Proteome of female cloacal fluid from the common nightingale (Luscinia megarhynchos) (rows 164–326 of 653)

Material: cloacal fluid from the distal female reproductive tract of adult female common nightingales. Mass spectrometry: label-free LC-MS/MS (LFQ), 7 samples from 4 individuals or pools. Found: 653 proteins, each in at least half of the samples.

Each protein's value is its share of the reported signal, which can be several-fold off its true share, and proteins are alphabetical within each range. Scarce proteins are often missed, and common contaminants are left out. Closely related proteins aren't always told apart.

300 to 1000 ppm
  ACP1, Low molecular weight phosphotyrosine protein phosphatase [A0A674H2C2]
  ACTR2, Actin-related protein 2 [A0A674GFJ0]
  ACTR3, Actin related protein 3 [A0A674GZ14]
  AFDN, Afadin [A0A674GN99]
  AK7, Adenylate kinase 7 [A0A674GJ68]
  AKR1A1, alcohol dehydrogenase (NADP(+)) [H0ZCF8]
  ALDH1A3, Aldehyde dehydrogenase [A0A674HRW7]
  ANPEP, Aminopeptidase [H0ZVQ3]
  ANXA7, Annexin [A0A674HJH9]
  BAG3, BAG cochaperone 3 [H0ZLN3]
  BLMH, Bleomycin hydrolase [A0A674GHQ2]
  CHMP4B, Charged multivesicular body protein 4B [H0YZW3]
  CLIC4, Chloride intracellular channel protein [H0YSA5]
  CPB1, Carboxypeptidase B [H0ZEV9]
  CS, Citrate synthase [A0A674GHA6]
  CTNNA1, Catenin alpha-1 [H0ZX81]
  CTSA, Carboxypeptidase [H0Z6V7]
  DDT, D-dopachrome decarboxylase [B5G0R9]
  DSG2, Desmoglein 2 [H0ZKB1]
  EEF1B2, Elongation factor 1-beta [H0ZI48]
  EHD3, EH domain containing 3 [A0A674GMA2]
  EIF5A2, Eukaryotic translation initiation factor 5A [A0A674GCF2]
  EPCAM, Epithelial cell adhesion molecule [H0Z503]
  EPS8L2, Epidermal growth factor receptor kinase substrate 8-like protein 2 [H0ZA30]
  ERP29, Endoplasmic reticulum resident protein 29 [A0A674GHL9]
  FASN, Fatty acid synthase [H0Z0A4]
  FCHSD2, F-BAR and double SH3 domains protein 2 [A0A674HR68]
  FETUB, Fetuin B [H0ZJK5]
  FN1, Fibronectin [A0A674GYU0]
  HBAA, Hemoglobin alpha, subunit A [B5G3P7]
  HEXB, Beta-hexosaminidase [H0Z6E7]
  HNRNPA2B1, Heteroous nuclear ribonucleoprotein A2/B1 [A0A674HPN6]
  HNRNPA3, Heteroous nuclear ribonucleoprotein A3 [A0A674GT42]
  HNRNPH1, Heteroous nuclear ribonucleoprotein H1 [A0A674H2F5]
  HNRNPK, Heterogeneous nuclear ribonucleoprotein K [A0A674H351]
  HSP90B1, Endoplasmin [H0ZLS8]
  HSPD1, 60 kDa heat shock protein, mitochondrial [H0ZJV4]
  IQGAP1, IQ motif containing GTPase activating protein 1 [H0ZJI3]
  LCP1, Lymphocyte cytosolic protein 1 [H0ZPX2]
  LOC100189933, alpha-glucosidase [A0A674G9G1]
  LOC100218287, Myosin regulatory light chain 2, smooth muscle minor isoform-like [H1A1N6]
  LOC100218402, MX dynamin like GTPase 1 [H0Z4J8]
  LOC100218976, Sulfotransferase [A0A674HLJ5]
  LOC100220807, Pantetheinase [A0A674GGS0]
  LOC100222646, Hemoglobin subunit beta [A0A674HT86]
  LOC100222802, Fructose-1,6-bisphosphatase 1 [A0A674GGW6]
  LOC100229272, Transgelin [A0A674H2J6]
  LOC100231240, Alpha-amylase [A0A674GJF7]
  LOC100231735, Putative methyltransferase DDB_G0268948 [H0Z089]
  LOC115490557, Glutamine synthetase [A0A674H4P2]
  LOC115498013, Protein-arginine deiminase [A0A674H1Q4]
  LY86, Lymphocyte antigen 86 [A0A674HBK5]
  MB, Myoglobin [H0ZKN4]
  MDH1, Malate dehydrogenase [A0A674HDI6]
  NAMPT, Nicotinamide phosphoribosyltransferase [A0A674H6W3]
  NPM1, Nucleophosmin [A0A674GC43]
  NSFL1C, NSFL1 cofactor [A0A674HQC7]
  PABPC1, Polyadenylate-binding protein [A0A674GPE6]
  PDLIM5, PDZ and LIM domain 5 [A0A674GNM5]
  PFN2, Profilin [A0A674GRB4]
  PKP1, Plakophilin-1 [A0A674GE67]
  PPP2CB, Serine/threonine-protein phosphatase [H0YU49]
  PPP2R1A, Protein phosphatase 2 scaffold subunit Aalpha [H1A172]
  PPP3CA, Serine/threonine-protein phosphatase [A0A674HFZ4]
  PSMB6, Proteasome subunit beta [H0ZW29]
  PTGR1, Prostaglandin reductase 1 [H0YSR9]
  PTMA, Prothymosin alpha [H0ZHP5]
  RAB1A, RAB1A, member RAS onco family [A0A674HJ96]
  RAB25, Ras-related protein Rab-25 [A0A674GI58]
  RAB5C, small monomeric GTPase [B5G1H7]
  RAB7A, RAB7A, member RAS onco family [H0ZBX9]
  RAN, GTP-binding nuclear protein Ran [H0Z2P1]
  RNH1, Ribonuclease inhibitor [A0A674GFB6]
  RPS20, Small ribosomal subunit protein uS10 [H0ZLG5]
  RPS8, 40S ribosomal protein S8 [A0A674GAD0]
  S100A16, Protein S100 [A0A674H7P6]
  S100P, S100 calcium binding protein P [H0ZIJ7]
  TPT1, Tumor protein, translationally-controlled 1 [A0A674GUS9]
  UBA1, E1 ubiquitin-activating enzyme [A0A674H8E1]
  UBE2A, ADP/ATP translocase [A0A674GW90]
  UBE2N, Putative ubiquitin-conjugating enzyme E2N [B5G4T1]
  UBE2V2, Ubiquitin conjugating enzyme E2 V2 [A0A674HVR9]
  VDAC2, Non-selective voltage-gated ion channel VDAC2 [A0A674HLV1]
  VILL, Villin like [A0A674HF52]
  VIM, Vimentin [H0YST2]
  VIT2, Uncharacterized protein [H0Z847]
  YBX1, Y-box binding protein 1 [H1A3T0]

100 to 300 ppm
  A0A674GD50, Eukaryotic translation elongation factor 1 gamma
  A0A674GEE2, Tubulin beta chain
  A0A674GGD6, Calumenin
  A0A674GTU8, Neutral alpha-glucosidase AB
  A0A674GXL9, peptidylprolyl isomerase
  A0A674GZR9, CUB and zona pellucida like domains 1
  A0A674HCZ6, Hydroxyacylglutathione hydrolase, mitochondrial
  ACADL, Long-chain specific acyl-CoA dehydrogenase, mitochondrial [H0ZMD6]
  ALDH3B2, Aldehyde dehydrogenase 3 family member B2 [A0A674HS57]
  AMBP, Protein AMBP [H0YW88]
  ARPC2, Arp2/3 complex 34 kDa subunit [H0Z458]
  ATIC, Bifunctional purine biosynthesis protein ATIC [H0YXN8]
  CANX, Calnexin [H0YS39]
  CAPN11, Calpain-1 catalytic subunit [H0ZCN4]
  CAPZB, F-actin-capping protein subunit beta [A0A674GV75]
  CARHSP1, Calcium regulated heat stable protein 1 [A0A674GT73]
  CLTB, Clathrin light chain [A0A674GU09]
  COX5A, Cytochrome c oxidase subunit 5A, mitochondrial [A0A674H4P4]
  CRYBG1, Crystallin beta-gamma domain containing 1 [A0A674H357]
  CSTB, Cystatin B (stefin B) [B5G158]
  CTSB, Cathepsin B [A0A674H9J9]
  EHD4, EH domain containing 4 [H0ZL62]
  ESD, S-formylglutathione hydrolase [A0A674GBT2]
  FGA, Fibrinogen alpha chain [H1A5J9]
  FKBP4, peptidylprolyl isomerase [H0ZSE5]
  GLIPR2, Golgi-associated plant pathogenesis-related protein 1 [H0ZEY4]
  GLO1, Lactoylglutathione lyase [A0A674GFC7]
  GOT1, Aspartate aminotransferase [A0A674G9P5]
  GOT2, Aspartate aminotransferase [H0Z6E9]
  GSTT2B, glutathione transferase [A0A674GNX2]
  H2AFV, Histone H2A [B5G0I6]
  HBAD, Hemoglobin alpha, subunit D [A0A674HCY7]
  HMGB1, High mobility group box 1 [A0A674G7X6]
  HNRNPAB, Heteroous nuclear ribonucleoprotein A/B [A0A674G8K1]
  HNRNPH3, Heteroous nuclear ribonucleoprotein H3 [A0A674GB53]
  HSP90AB1, Heat shock protein 90 alpha family class B member 1 [A0A674H0M8]
  LOC100190416, Proteasome subunit alpha type [B5G1V3]
  LOC100220861, C-factor-like [A0A674H9P2]
  LOC100223967, Carboxypeptidase A2 [A0A674GXX5]
  LOC100228872, unspecific monooxygenase [H0ZA72]
  LOC100229126, Histone H5 [H0ZJS9]
  LOC100229375, Chloride intracellular channel protein 2 [H0Z3C3]
  LOC100231371, Plasminogen [H0ZML2]
  NANS, N-acetylneuraminate-9-phosphate synthase [H0YPB5]
  NIBAN2, Niban apoptosis regulator 2 [A0A674GL81]
  PARK7, protein deglycase [H0YWD3]
  PDLIM1, PDZ and LIM domain 1 [H0Z9V6]
  PLCD1, Phosphoinositide phospholipase C [A0A674HGF7]
  POF1B, POF1B actin binding protein [H0YW56]
  PPA1, inorganic diphosphatase [B5G449]
  PPIB, Peptidyl-prolyl cis-trans isomerase [H0ZVH0]
  PPP1CC, Serine/threonine-protein phosphatase [B5KFI8]
  PSMA3, Proteasome subunit alpha type [H0ZS32]
  PSMA6, Proteasome subunit alpha type [B5FXD0]
  PSMB4, Proteasome subunit beta [B5G4G8]
  PTGES3, Prostaglandin E synthase 3 [A0A674GN48]
  RAB14, Ras-related protein Rab-14 [A0A674HLA8]
  RACK1, Amine oxidase [A0A674GT31]
  RBP4, Retinol binding protein 4 [H0ZEM3]
  RHOA, Ras homolog family member A [H0Z8A5]
  RPIA, Ribose-5-phosphate isomerase [H0ZKW3]
  RPL4, Ribosomal protein L4 [H0ZGK7]
  RPL5, Ribosomal protein L5 [A0A674HSB9]
  RPL6, 60S ribosomal protein L6 [A0A674GMD7]
  RPLP0, 60S acidic ribosomal protein P0 [H0ZGQ3]
  RPS14, Small ribosomal subunit protein uS11 [A0A674GH01]
  RPS4X, 40S ribosomal protein S4 [B5FXF0]
  RPS6, 40S ribosomal protein S6 [A0A674GS41]
  SCP2, Sterol carrier protein 2 [H0ZFP9]
  SDCBP2, Syndecan binding protein 2 [A0A674GR62]
  SERPINC1, Antithrombin-III [H0Z0W4]
  TAL1, TAL bHLH transcription factor 1, erythroid differentiation factor [H0ZDY4]
  TGM4, Transglutaminase 4 [A0A674HLL8]
  TXNL1, Thioredoxin like 1 [H1A4H5]
  UFM1, Ubiquitin-fold modifier 1 [A0A674HPG8]
  VCL, Vinculin [A0A674HT04]